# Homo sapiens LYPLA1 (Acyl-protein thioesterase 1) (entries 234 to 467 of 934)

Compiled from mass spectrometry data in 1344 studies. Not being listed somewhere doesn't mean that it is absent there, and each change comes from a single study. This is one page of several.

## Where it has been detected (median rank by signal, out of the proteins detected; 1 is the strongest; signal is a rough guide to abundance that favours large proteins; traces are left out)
cholangiocytes — #1300 of 7500 (1 study)
peripheral blood AML blasts — #1200 of 5500 (1 study)
Jurkat cells — #1200 of 6200 (17 studies, middle half 1100 to 1700)
colorectal tumor — #980 of 4000 (5 studies, 720 to 1200)
CaOV3 cells — #1100 of 5000 (1 study)
HD-MB03 cells — #1000 of 4300 (2 studies, 720 to 1300)
92-1 cells — #850 of 2900 (1 study)
articular chondrocytes — #1300 of 7200 (1 study)
left atrium — #1100 of 5300 (1 study)
Merkel cell carcinoma xenograft tumor (Homo sapiens with Mus musculus) — #1600 of 11000 (1 study)
MFM223 and MDA-MB-231 cells — #1300 of 6900 (1 study)
UMRC-2 cells — #770 of 2400 (1 study)
Panc 10.05 cells — #1200 of 5500 (1 study)
left ventricle myocardium — #820 of 2700 (2 studies, 670 to 980)
heart — #830 of 2800 (5 studies, 350 to 1500)
oocytes — #690 of 1900 (1 study)
SK-OV-3 cells — #920 of 3400 (6 studies, 500 to 1500)
heart left ventricle — #880 of 3100 (5 studies, 840 to 2000)
LOUCY cells — #960 of 3600 (1 study)
skeletal muscle fibers — #710 of 2000 (6 studies, 380 to 1400)
A431/CCKBR cells — #940 of 3500 (1 study)
teratoma — #930 of 3400 (1 study)
RKO cells — #1200 of 5600 (8 studies, middle half 790 to 1700)
LS180 cells — #1700 of 11000 (1 study)
skeletal muscle — #740 of 2100 (16 studies, middle half 470 to 870)
keratinocytes — #1000 of 4100 (6 studies, 530 to 1700)
WM239A cells — #1400 of 7200 (1 study)
glioblastoma cells — #1300 of 6400 (5 studies, 840 to 2700)
ChiPS4 cells — #1000 of 3900 (1 study)
skin — #950 of 3400 (9 studies, middle half 830 to 1200)
A549-ACE2 cells (Homo sapiens with Severe acute respiratory syndrome-related coronavirus) — #1200 of 5700 (1 study)
HPAC cells — #800 of 2400 (3 studies, 480 to 1100)
SUIT-2 cells — #780 of 2300 (2 studies, 580 to 980)
oral squamous cell carcinoma tissue — #670 of 1700 (1 study)
frontal lobe — #880 of 3000 (1 study)
endometrium — #1000 of 4000 (1 study)
epithelium overlying fibroblastic foci — #820 of 2500 (1 study)
glomeruli — #1000 of 4000 (2 studies, 890 to 1200)
MelJuSo cells — #1200 of 5000 (2 studies, 820 to 1500)
AML blasts — #1200 of 5800 (2 studies, 1100 to 1400)
colon mucosa — #1000 of 3700 (4 studies, 720 to 1800)
subcutaneous adipose tissue — #1100 of 4800 (2 studies, 980 to 1300)
SW480 cells — #1400 of 6700 (8 studies, middle half 1200 to 1700)
U937 cells — #1200 of 5400 (6 studies, 840 to 1300)
WM-266-4 cells — #820 of 2500 (1 study)
neuroepithelial stem cells — #940 of 3200 (1 study)
CD8+ T cells — #830 of 2500 (2 studies, 740 to 930)
TT cells — #1500 of 8100 (1 study)
Caco-2 cells — #1200 of 4900 (6 studies, 590 to 1800)
lung — #1100 of 4700 (7 studies, 590 to 1400)
HepG2 cells — #1300 of 5800 (21 studies, middle half 1100 to 1500)
testis — #1000 of 3900 (2 studies, 730 to 1300)
induced hepatocytes — #1300 of 5900 (1 study)
A375 cells — #1300 of 5800 (15 studies, middle half 1100 to 1600)
OVCAR-3 cells — #1400 of 7300 (3 studies, 570 to 3100)
MCF7 cells — #1200 of 4600 (31 studies, middle half 960 to 1600)
air-liquid interface bronchial epithelial cultures (Homo sapiens with Rhinovirus C) — #740 of 1900 (1 study)
microglia — #1400 of 7200 (1 study)
liver spheroids — #1000 of 3600 (2 studies, 900 to 1200)
double-positive cells — #1300 of 5800 (1 study)
gastric cancer cell lines — #1500 of 7500 (1 study)
iPSC-derived myoblasts — #1300 of 5700 (1 study)
JSQ-3 cells — #980 of 3300 (1 study)
THP-1 cells (Homo sapiens with Semliki Forest virus) — #1200 of 4900 (1 study)
RPMI-8226 cells — #1400 of 6200 (2 studies, 700 to 2000)
circulating osteoprogenitor cells — #930 of 2900 (1 study)
143B cells — #1200 of 4500 (1 study)
bone marrow leukemic blasts — #810 of 2200 (1 study)
lens — #540 of 980 (1 study)
neurons — #1300 of 5800 (1 study)
HK-2 cells (Homo sapiens with Severe acute respiratory syndrome coronavirus 2) — #1100 of 4300 (1 study)
H226 cells — #980 of 3100 (1 study)
AC16 cells — #1400 of 6500 (2 studies, 1100 to 1700)
bronchoalveolar lavage fluid — #1000 of 3200 (2 studies, 770 to 1200)
myocardium — #930 of 2800 (1 study)
LS1034 cells — #1600 of 7900 (1 study)
intervertebral disc (Homo sapiens with Mycobacterium tuberculosis) — #650 of 1400 (1 study)
CD34+ hematopoietic stem/progenitor cells — #1500 of 7000 (1 study)
CD8+ T cell clones — #940 of 2800 (1 study)
aortic valve — #1100 of 3800 (1 study)
nasal epithelium ALI culture (Homo sapiens with Severe acute respiratory syndrome coronavirus 2) — #1200 of 4300 (1 study)
aortic smooth muscle cells — #1300 of 5300 (1 study)
BLM cells — #1600 of 7700 (1 study)
patient-derived glioblastoma cells — #1100 of 4100 (1 study)
anterior lens capsule — #1300 of 5500 (1 study)
Burkitt lymphoma tumor — #1200 of 4900 (1 study)
mesangial cells — #1500 of 6800 (1 study)
anus — #900 of 2600 (1 study)
U1 cells (Homo sapiens with Human immunodeficiency virus 1) — #1400 of 6400 (1 study)
nasal epithelium ALI culture — #1200 of 4300 (1 study)
medulloblastoma — #1600 of 7700 (2 studies, 1200 to 1900)
differentiated neurons — #1000 of 3200 (1 study)
HaCaT cells — #900 of 2500 (7 studies, 490 to 1400)
SCC61 cells — #1000 of 3300 (1 study)
monocyte-derived macrophages — #1200 of 4300 (9 studies, middle half 1100 to 1500)
brain organoids (Homo sapiens with Oropouche virus) — #1300 of 5200 (1 study)
NCI-H1568 cells — #1500 of 7200 (1 study)
RD cells — #1600 of 7700 (2 studies, 1200 to 2000)
medulla oblongata — #990 of 2900 (1 study)
U251 cells — #1300 of 5400 (3 studies, 520 to 1600)
OECM-1 cells — #1500 of 6700 (1 study)
prostate — #930 of 2500 (3 studies, 640 to 1300)
cancer-associated fibroblasts — #1500 of 6700 (2 studies, 1300 to 1800)
HFF-1 cells — #1300 of 4700 (4 studies, 1000 to 2800)
tumor — #1500 of 6200 (1 study)
2102Ep cells — #1000 of 3200 (1 study)
cerebral organoids — #1400 of 5700 (8 studies, middle half 1100 to 2000)
DLD-1 cells — #1200 of 4200 (8 studies, middle half 1200 to 1500)
placental villi — #1100 of 3200 (1 study)
OMM2.5 cells — #1100 of 3400 (1 study)
iPSC-derived neurons — #1500 of 6800 (6 studies, 880 to 1900)
MIA PaCa-2 cells — #1300 of 5100 (13 studies, middle half 1000 to 1800)
placental villi (Homo sapiens with Zika virus) — #1100 of 3200 (1 study)
colon organoids — #1100 of 3300 (3 studies, 750 to 1500)
saliva — #560 of 900 (3 studies, 540 to 590)
lung tumor — #1300 of 4700 (5 studies, 1000 to 2300)
limbal epithelial stem cells — #1200 of 4100 (1 study)
hESC-derived organoids — #1600 of 7200 (1 study)
C3A cells — #1100 of 3400 (1 study)
low-grade serous ovarian carcinoma cell lines — #1400 of 5500 (1 study)
OKF6/TERT1 cells — #1200 of 4100 (1 study)
PL45 cells — #940 of 2500 (1 study)
SET-2 cells — #1500 of 5900 (1 study)
HepaRG cells — #890 of 2200 (3 studies, 830 to 1000)
neuroblastoma cells — #1200 of 3800 (1 study)
intermediate monocytes — #1200 of 4100 (1 study)
HEK293T cells — #1400 of 5500 (41 studies, middle half 1100 to 2000)
H9 embryonic stem cells — #1300 of 4600 (1 study)
ovarian carcinoma — #1300 of 4400 (1 study)
SH-SY5Y cells — #1600 of 7300 (14 studies, middle half 940 to 2500)
LX-2 cells — #1600 of 7300 (2 studies, 1500 to 1700)
hepatocytes — #1100 of 3500 (7 studies, 770 to 1600)
kidney — #1100 of 3400 (6 studies, 660 to 1800)
BT40 cells — #1300 of 4600 (1 study)
activated CD4+ T cells — #1100 of 3400 (1 study)
cancer cell lines — #1600 of 6900 (2 studies, 1500 to 1700)
hTERT RPE-1 cells — #1600 of 7100 (3 studies, 1200 to 1800)
OV81.2 cells — #1600 of 7200 (1 study)
Capan-2 cells — #940 of 2400 (3 studies, 740 to 1100)
JeKo-1 cells — #1400 of 5500 (1 study)
colorectal cancer organoids — #1300 of 4600 (4 studies, 300 to 1600)
T24 cells — #1300 of 4400 (4 studies, 360 to 1300)
Calu-3 cells (Homo sapiens with Severe acute respiratory syndrome coronavirus 2) — #1700 of 7400 (4 studies, 1200 to 3100)
Huh1 cells — #1500 of 5900 (2 studies, 1000 to 1900)
right atrium — #1400 of 5200 (2 studies, 1200 to 1600)
MOLT-16 cells — #1100 of 3400 (1 study)
stem cell-derived islets — #1300 of 4700 (1 study)
KCNR cells — #1800 of 8700 (1 study)
QH cells — #1200 of 3500 (1 study)
SD-1 cells — #1500 of 5700 (1 study)
iPSC-derived neuronal cells — #1700 of 7600 (1 study)
NB4 cells — #1400 of 4900 (2 studies, 1200 to 1500)
placenta — #880 of 2100 (2 studies, 850 to 910)
paraganglioma — #1100 of 3500 (1 study)
pancreas — #1200 of 3600 (6 studies, 620 to 1500)
H4 neuroglioma cells — #1100 of 3500 (1 study)
mesenchymal stem cells — #1600 of 6300 (3 studies, 1500 to 2000)
SK-N-BE(2) cells (Homo sapiens with Human alphaherpesvirus 3) — #1500 of 5600 (1 study)
embryonic stem cells — #1700 of 7100 (6 studies, 490 to 3200)
BEAS-2B cells — #990 of 2500 (3 studies, 660 to 1300)
CD8+ CAR-T cells — #1600 of 6400 (1 study)
pancreatic tumor — #1400 of 5100 (4 studies, 610 to 1900)
SNU-387 cells — #1600 of 6300 (2 studies, 1400 to 1800)
monocytes — #1100 of 2900 (4 studies, 580 to 1800)
ML-2 cells — #1500 of 5800 (1 study)
nasal secretions — #740 of 1400 (1 study)
breast — #1500 of 5900 (3 studies, 1400 to 2000)
HPDE cells — #1000 of 2500 (1 study)
SKOV3-IP1 cells — #1600 of 6300 (1 study)
HEK293 cells — #1500 of 5900 (47 studies, middle half 1200 to 1900)
neural stem cell spheroids — #1000 of 2600 (1 study)
imBMEP-A cells — #1200 of 3500 (1 study)
OSU-CLL cells — #580 of 840 (1 study)
thoracic aorta — #1700 of 6800 (1 study)
SUM159PT cells — #1500 of 5600 (5 studies, 1300 to 3600)
iPSC-derived cardiac cells — #1700 of 6800 (1 study)
monocytes (Homo sapiens with Zika virus) — #1100 of 2800 (1 study)
BxPC-3 cells — #1200 of 3300 (3 studies, 1000 to 1200)
gingival fibroblasts (Homo sapiens with Human alphaherpesvirus 1) — #1500 of 5200 (1 study)
cultured cancer cells — #1900 of 8300 (1 study)
metastatic tumor — #930 of 2100 (1 study)
22Rv1 cells — #1400 of 5100 (9 studies, middle half 1200 to 2000)
DKFZ-BT40 cells — #1500 of 5600 (1 study)
monocyte-derived dendritic cells — #940 of 2100 (1 study)
GAMG cells — #1700 of 7000 (2 studies, 1000 to 2400)
LUHMES cells — #1400 of 4700 (2 studies, 610 to 2200)
CD34+ bone marrow cells — #1300 of 4100 (1 study)
pancreatic duct-like organoids — #1500 of 5200 (2 studies, 1400 to 1600)
HT-1080 cells — #1400 of 4600 (4 studies, 850 to 1700)
KM12 cells — #1500 of 5500 (2 studies, 950 to 2100)
kidney cortex — #1100 of 3100 (3 studies, 620 to 1800)
SNU-C5 cells (Homo sapiens with Escherichia coli) — #2000 of 9100 (1 study)
OE33 cells — #1400 of 4600 (2 studies, 860 to 1900)
Calu-3 cells — #1800 of 7400 (2 studies, 1300 to 2300)
esophagus — #1400 of 4600 (4 studies, 1200 to 1500)
Hs 766T cells — #1000 of 2400 (2 studies, 950 to 1100)
brainstem organoids — #1100 of 3000 (1 study)
low-density neutrophils — #1200 of 3200 (1 study)
pancreatic islets — #1400 of 4700 (3 studies, 1200 to 1500)
RCC4 cells — #1700 of 6300 (1 study)
meningioma — #970 of 2100 (1 study)
fibroblastic foci — #1100 of 2700 (1 study)
SNU-C5 cells — #1900 of 8000 (1 study)
thymus — #1200 of 3100 (1 study)
A549-hACE2 cells — #1700 of 6700 (1 study)
red blood cells — #640 of 930 (1 study)
MO3.13 cells — #1200 of 3200 (1 study)
induced regulatory T cells — #1200 of 3500 (1 study)
DAOY cells — #1600 of 5900 (2 studies, 1100 to 2100)
colon — #1400 of 4300 (8 studies, middle half 1100 to 1800)
A549-ACE2 cells — #1600 of 5700 (3 studies, 1200 to 2700)
naive T cells — #1600 of 5400 (1 study)
chorionic villi — #830 of 1500 (1 study)
medulloblastoma tumor — #1900 of 8300 (1 study)
HCT116 cells — #1600 of 5400 (32 studies, middle half 1300 to 2100)
acute myeloid leukemia cells — #1400 of 4300 (1 study)
occipital cortex — #1300 of 3800 (1 study)
Huh7 cells (Homo sapiens with Poliovirus) — #910 of 1800 (1 study)
RPTEC/TERT1 cells — #1200 of 3300 (2 studies, 1200 to 1300)
thyroid gland — #1400 of 4000 (3 studies, 880 to 1500)
right atrial appendage — #1400 of 3900 (1 study)
A549-hACE2 cells (Homo sapiens with Severe acute respiratory syndrome coronavirus 2) — #1800 of 6700 (1 study)
H1688 cells — #1000 of 2200 (1 study)
Huh7 cells (Homo sapiens with Zika virus) — #920 of 1800 (1 study)
pancreatic cancer cell lines — #1300 of 3500 (1 study)
A549-ACE2 cells (Homo sapiens with Severe acute respiratory syndrome coronavirus 2) — #1600 of 5700 (3 studies, 1300 to 2700)
surgical drain fluid — #890 of 1700 (1 study)
gastric tumor tissue — #840 of 1500 (1 study)
LNCaP AI cells — #1800 of 6700 (1 study)
MDA-MB-436 cells — #880 of 1600 (1 study)
HMEC-1 cells — #1300 of 3300 (1 study)
lymphoblastoid cells — #1300 of 3600 (2 studies, 1000 to 1600)
HPAF-II cells — #1100 of 2700 (3 studies, 360 to 1200)
Caki-2 cells — #1300 of 3300 (1 study)